APZ42_031668, Glycogen synthase kinase-3 beta in Daphnia magna

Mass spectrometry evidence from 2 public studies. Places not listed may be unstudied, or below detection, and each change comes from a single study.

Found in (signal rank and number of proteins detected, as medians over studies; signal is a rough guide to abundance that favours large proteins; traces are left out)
- whole body | no. 840 of 4400 (1 study)
- gut | no. 1300 of 5000 (1 study)
- whole organism | no. 1200 of 2300 (1 study)